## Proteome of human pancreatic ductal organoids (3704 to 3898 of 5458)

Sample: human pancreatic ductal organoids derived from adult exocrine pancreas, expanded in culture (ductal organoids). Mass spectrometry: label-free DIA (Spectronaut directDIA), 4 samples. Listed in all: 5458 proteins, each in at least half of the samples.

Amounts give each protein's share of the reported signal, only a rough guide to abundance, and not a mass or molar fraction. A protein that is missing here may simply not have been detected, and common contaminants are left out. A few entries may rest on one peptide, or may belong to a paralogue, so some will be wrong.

Rank,Gene name,Protein id,Protein name,Amount (ppm)
3704,LRCH4,O75427,Leucine-rich repeat and calponin homology domain-containing protein 4,28
3705,PPM1B,O75688,Protein phosphatase 1B,28
3706,PCBD2,Q9H0N5,Pterin-4-alpha-carbinolamine dehydratase 2,28
3707,RBM22,Q9NW64,Pre-mRNA-splicing factor RBM22,28
3708,BCCIP,Q9P287,BRCA2 and CDKN1A-interacting protein,28
3709,PTGR3,Q8N4Q0,Prostaglandin reductase 3,28
3710,KCTD9,Q7L273,BTB/POZ domain-containing protein KCTD9,28
3711,SENP3,Q9H4L4,Sentrin-specific protease 3,28
3712,NELFE,P18615,Negative elongation factor E,28
3713,ALDH5A1,P51649,"Succinate-semialdehyde dehydrogenase, mitochondrial",28
3714,KDELR2,P33947,ER lumen protein-retaining receptor 2,28
3715,SLC39A14,Q15043,Metal cation symporter ZIP14,28
3716,OGFR,Q9NZT2,Opioid growth factor receptor,28
3717,FAM8A1,Q9UBU6,Protein FAM8A1,28
3718,ISCA2,Q86U28,"Iron-sulfur cluster assembly 2 homolog, mitochondrial",28
3719,CLIP1,P30622,CAP-Gly domain-containing linker protein 1,28
3720,DDX3Y,O15523,ATP-dependent RNA helicase DDX3Y,28
3721,METTL9,Q9H1A3,Protein-L-histidine N-pros-methyltransferase,27
3722,RAC2,P15153,Ras-related C3 botulinum toxin substrate 2,27
3723,NFYC,Q13952,Nuclear transcription factor Y subunit gamma,27
3724,CWC22,Q9HCG8,Pre-mRNA-splicing factor CWC22 homolog,27
3725,TC2N,Q8N9U0,Tandem C2 domains nuclear protein,27
3726,SCRN1,Q12765,Secernin-1,27
3727,GRIPAP1,Q4V328,GRIP1-associated protein 1,27
3728,ANTXR2,P58335,Anthrax toxin receptor 2,27
3729,MMS19,Q96T76,MMS19 nucleotide excision repair protein homolog,27
3730,NAPRT,Q6XQN6,Nicotinate phosphoribosyltransferase,27
3731,EHD2,Q9NZN4,EH domain-containing protein 2,27
3732,PSPH,P78330,Phosphoserine phosphatase,27
3733,PDLIM2,Q96JY6,PDZ and LIM domain protein 2,27
3734,FARP2,O94887,"FERM, ARHGEF and pleckstrin domain-containing protein 2",27
3735,IGF2R,P11717,Cation-independent mannose-6-phosphate receptor,27
3736,WIPF2,Q8TF74,WAS/WASL-interacting protein family member 2,27
3737,LIG1,P18858,DNA ligase 1,27
3738,DHX30,Q7L2E3,ATP-dependent RNA helicase DHX30,27
3739,SELENOK,Q9Y6D0,Selenoprotein K,27
3740,LRWD1,Q9UFC0,Leucine-rich repeat and WD repeat-containing protein 1,27
3741,MROH1,Q8NDA8,Maestro heat-like repeat-containing protein family member 1,27
3742,DBN1,Q16643,Drebrin,27
3743,NDUFC1,O43677,"NADH dehydrogenase [ubiquinone] 1 subunit C1, mitochondrial",27
3744,CWC15,Q9P013,Spliceosome-associated protein CWC15 homolog,27
3745,CRYBG2,Q8N1P7,Beta/gamma crystallin domain-containing protein 2,27
3746,UQCC1,Q9NVA1,Ubiquinol-cytochrome c reductase complex assembly factor 1,27
3747,NSA2,O95478,Ribosome biogenesis protein NSA2 homolog,27
3748,SIRT5,Q9NXA8,"NAD-dependent protein deacylase sirtuin-5, mitochondrial",27
3749,RNF113A,O15541,E3 ubiquitin-protein ligase RNF113A,27
3750,ARF3,P61204,ADP-ribosylation factor 3,27
3751,DNAJC5,Q9H3Z4,DnaJ homolog subfamily C member 5,27
3752,LRSAM1,Q6UWE0,E3 ubiquitin-protein ligase LRSAM1,27
3753,BAG5,Q9UL15,BAG family molecular chaperone regulator 5,27
3754,SPPL2A,Q8TCT8,Signal peptide peptidase-like 2A,27
3755,TIA1,P31483,Cytotoxic granule associated RNA binding protein TIA1,27
3756,METAP1,P53582,Methionine aminopeptidase 1,27
3757,NAA16,Q6N069,"N-alpha-acetyltransferase 16, NatA auxiliary subunit",27
3758,YLPM1,P49750,YLP motif-containing protein 1,27
3759,COPS7B,Q9H9Q2,COP9 signalosome complex subunit 7b,27
3760,MED20,Q9H944,Mediator of RNA polymerase II transcription subunit 20,27
3761,PHLDA1,Q8WV24,Pleckstrin homology-like domain family A member 1,27
3762,GALNT10,Q86SR1,Polypeptide N-acetylgalactosaminyltransferase 10,27
3763,WASH6P,Q9NQA3,WAS protein family homolog 6,27
3764,ANKS1A,Q92625,Ankyrin repeat and SAM domain-containing protein 1A,27
3765,SEC24B,O95487,Protein transport protein Sec24B,27
3766,COX16,Q9P0S2,"Cytochrome c oxidase assembly protein COX16 homolog, mitochondrial",27
3767,ACYP1,P07311,Acylphosphatase-1,27
3768,STRBP,Q96SI9,Spermatid perinuclear RNA-binding protein,27
3769,PICK1,Q9NRD5,PRKCA-binding protein,27
3770,PSAPL1,Q6NUJ1,Proactivator polypeptide-like 1,27
3771,MRPL10,Q7Z7H8,Large ribosomal subunit protein uL10m,27
3772,ADAP1,O75689,Arf-GAP with dual PH domain-containing protein 1,27
3773,HEATR5B,Q9P2D3,HEAT repeat-containing protein 5B,27
3774,MPHOSPH10,O00566,U3 small nucleolar ribonucleoprotein protein MPP10,27
3775,SLC33A1,O00400,Acetyl-coenzyme A transporter 1,27
3776,TFF1,P04155,Trefoil factor 1,27
3777,BCAP29,Q9UHQ4,B-cell receptor-associated protein 29,27
3778,GSK3A,P49840,Glycogen synthase kinase-3 alpha,27
3779,TOE1,Q96GM8,Target of EGR1 protein 1,26
3780,GRWD1,Q9BQ67,Glutamate-rich WD repeat-containing protein 1,26
3781,F8A1,P23610,40-kDa huntingtin-associated protein,26
3782,SLC30A6,Q6NXT4,Zinc transporter 6,26
3783,PISD,Q9UG56,"Phosphatidylserine decarboxylase proenzyme, mitochondrial",26
3784,PEX6,Q13608,Peroxisomal ATPase PEX6,26
3785,CYB561D2,O14569,Transmembrane reductase CYB561D2,26
3786,STX17,P56962,Syntaxin-17,26
3787,OSBPL10,Q9BXB5,Oxysterol-binding protein-related protein 10,26
3788,SMAD2,Q15796,Mothers against decapentaplegic homolog 2,26
3789,COIL,P38432,Coilin,26
3790,ARID1A,O14497,AT-rich interactive domain-containing protein 1A,26
3791,ATP2C1,P98194,Calcium-transporting ATPase type 2C member 1,26
3792,NUP85,Q9BW27,Nuclear pore complex protein Nup85,26
3793,EXOSC3,Q9NQT5,Exosome complex component RRP40,26
3794,THOC1,Q96FV9,THO complex subunit 1,26
3795,NGEF,Q8N5V2,Ephexin-1,26
3796,MYH10,P35580,Myosin-10,26
3797,UBQLN4,Q9NRR5,Ubiquilin-4,26
3798,ECHDC3,Q96DC8,"Enoyl-CoA hydratase domain-containing protein 3, mitochondrial",26
3799,PELO,Q9BRX2,Protein pelota homolog,26
3800,METTL14,Q9HCE5,N(6)-adenosine-methyltransferase non-catalytic subunit METTL14,26
3801,PTDSS1,P48651,Phosphatidylserine synthase 1,26
3802,THOC5,Q13769,THO complex subunit 5,26
3803,PEX1,O43933,Peroxisomal ATPase PEX1,26
3804,RBM12B,Q8IXT5,RNA-binding protein 12B,26
3805,LIMK2,P53671,LIM domain kinase 2,26
3806,RANBP3,Q9H6Z4,Ran-binding protein 3,26
3807,RAB33B,Q9H082,Ras-related protein Rab-33B,26
3808,HARS2,P49590,"Histidine--tRNA ligase, mitochondrial",26
3809,PTPRA,P18433,Receptor-type tyrosine-protein phosphatase alpha,26
3810,WDR33,Q9C0J8,pre-mRNA 3' end processing protein WDR33,26
3811,EXOG,Q9Y2C4,"Nuclease EXOG, mitochondrial",26
3812,C17orf75,Q9HAS0,Protein Njmu-R1,26
3813,CRABP2,P29373,Cellular retinoic acid-binding protein 2,26
3814,TSEN15,Q8WW01,tRNA-splicing endonuclease subunit Sen15,26
3815,RCC1L,Q96I51,RCC1-like G exchanging factor-like protein,26
3816,POLR1D,P0DPB6,DNA-directed RNA polymerases I and III subunit RPAC2,26
3817,VCPIP1,Q96JH7,Deubiquitinating protein VCPIP1,26
3818,NT5C,Q8TCD5,"5'(3')-deoxyribonucleotidase, cytosolic type",26
3819,AMT,P48728,"Aminomethyltransferase, mitochondrial",26
3820,HDDC2,Q7Z4H3,5'-deoxynucleotidase HDDC2,26
3821,VPS51,Q9UID3,Vacuolar protein sorting-associated protein 51 homolog,26
3822,SNF8,Q96H20,Vacuolar-sorting protein SNF8,26
3823,AP2A2,O94973,AP-2 complex subunit alpha-2,26
3824,RAB4B,P61018,Ras-related protein Rab-4B,26
3825,MOV10,Q9HCE1,Helicase MOV-10,26
3826,COL6A1,P12109,Collagen alpha-1(VI) chain,26
3827,BSDC1,Q9NW68,BSD domain-containing protein 1,26
3828,STX18,Q9P2W9,Syntaxin-18,26
3829,RIN1,Q13671,Ras and Rab interactor 1,26
3830,WTAP,Q15007,Pre-mRNA-splicing regulator WTAP,26
3831,TFRC,P02786,Transferrin receptor protein 1,26
3832,GPRC5C,Q9NQ84,G-protein coupled receptor family C group 5 member C,26
3833,NCDN,Q9UBB6,Neurochondrin,26
3834,PSMB9,P28065,Proteasome subunit beta type-9,26
3835,OGFOD3,Q6PK18,2-oxoglutarate and iron-dependent oxygenase domain-containing protein 3,26
3836,INSR,P06213,Insulin receptor,26
3837,FBXO21,O94952,F-box only protein 21,26
3838,DDX56,Q9NY93,Probable ATP-dependent RNA helicase DDX56,26
3839,MON2,Q7Z3U7,Protein MON2 homolog,26
3840,SMC5,Q8IY18,Structural maintenance of chromosomes protein 5,26
3841,PDCL3,Q9H2J4,Phosducin-like protein 3,26
3842,MECR,Q9BV79,"Enoyl-[acyl-carrier-protein] reductase, mitochondrial",25
3843,BOLA1,Q9Y3E2,BolA-like protein 1,25
3844,AP1G2,O75843,AP-1 complex subunit gamma-like 2,25
3845,SMPDL3A,Q92484,Cyclic GMP-AMP phosphodiesterase SMPDL3A,25
3846,NEDD4L,Q96PU5,E3 ubiquitin-protein ligase NEDD4-like,25
3847,ITFG1,Q8TB96,T-cell immunomodulatory protein,25
3848,FMC1,Q96HJ9,Protein FMC1 homolog,25
3849,VWA5A,O00534,von Willebrand factor A domain-containing protein 5A,25
3850,ERAL1,O75616,"GTPase Era, mitochondrial",25
3851,SDHC,Q99643,"Succinate dehydrogenase cytochrome b560 subunit, mitochondrial",25
3852,STK11IP,Q8N1F8,Serine/threonine-protein kinase 11-interacting protein,25
3853,CIAO3,Q9H6Q4,Cytosolic iron-sulfur assembly component 3,25
3854,BRD4,O60885,Bromodomain-containing protein 4,25
3855,THYN1,Q9P016,Thymocyte nuclear protein 1,25
3856,GYS1,P13807,"Glycogen [starch] synthase, muscle",25
3857,MRS2,Q9HD23,"Magnesium transporter MRS2 homolog, mitochondrial",25
3858,GTF3C2,Q8WUA4,General transcription factor 3C polypeptide 2,25
3859,SNX4,O95219,Sorting nexin-4,25
3860,NT5C2,P49902,Cytosolic purine 5'-nucleotidase,25
3861,CNOT9,Q92600,CCR4-NOT transcription complex subunit 9,25
3862,RBMXL1,Q96E39,"RNA binding motif protein, X-linked-like-1",25
3863,LPIN1,Q14693,Phosphatidate phosphatase LPIN1,25
3864,ACTR10,Q9NZ32,Actin-related protein 10,25
3865,ADO,Q96SZ5,2-aminoethanethiol dioxygenase,25
3866,ANAPC4,Q9UJX5,Anaphase-promoting complex subunit 4,25
3867,PRAG1,Q86YV5,Inactive tyrosine-protein kinase PRAG1,25
3868,STARD7,Q9NQZ5,"StAR-related lipid transfer protein 7, mitochondrial",25
3869,OTUD7B,Q6GQQ9,OTU domain-containing protein 7B,25
3870,SSH3,Q8TE77,Protein phosphatase Slingshot homolog 3,25
3871,FTH1,P02794,Ferritin heavy chain,25
3872,ARSL,P51690,Arylsulfatase L,25
3873,PFKFB4,Q16877,"6-phosphofructo-2-kinase/fructose-2,6-bisphosphatase 4",25
3874,SDSL,Q96GA7,Serine dehydratase-like,25
3875,MAP3K7,O43318,Mitogen-activated protein kinase kinase kinase 7,25
3876,PPM1F,P49593,Protein phosphatase 1F,25
3877,WDR3,Q9UNX4,WD repeat-containing protein 3,25
3878,NXF1,Q9UBU9,Nuclear RNA export factor 1,25
3879,PPIE,Q9UNP9,Peptidyl-prolyl cis-trans isomerase E,25
3880,SHROOM3,Q8TF72,Protein Shroom3,25
3881,RRP7A,Q9Y3A4,Ribosomal RNA-processing protein 7 homolog A,25
3882,DHX16,O60231,Pre-mRNA-splicing factor ATP-dependent RNA helicase DHX16,25
3883,AKR1C2,P52895,Aldo-keto reductase family 1 member C2,25
3884,SMARCE1,Q969G3,SWI/SNF-related matrix-associated actin-dependent regulator of chromatin subfamily E member 1,25
3885,CLMN,Q96JQ2,Calmin,25
3886,RBBP5,Q15291,Retinoblastoma-binding protein 5,25
3887,UBE2Z,Q9H832,Ubiquitin-conjugating enzyme E2 Z,25
3888,GULP1,Q9UBP9,PTB domain-containing engulfment adapter protein 1,25
3889,CTCF,P49711,Transcriptional repressor CTCF,25
3890,AKAP13,Q12802,A-kinase anchor protein 13,25
3891,QSOX2,Q6ZRP7,Sulfhydryl oxidase 2,25
3892,ASPSCR1,Q9BZE9,Tether containing UBX domain for GLUT4,25
3893,ARMCX3,Q9UH62,Armadillo repeat-containing X-linked protein 3,25
3894,C6orf120,Q7Z4R8,UPF0669 protein C6orf120,25
3895,SCARB1,Q8WTV0,Scavenger receptor class B member 1,25
3896,XAB2,Q9HCS7,Pre-mRNA-splicing factor SYF1,25
3897,RFC1,P35251,Replication factor C subunit 1,25
3898,PTMS,P20962,Parathymosin,25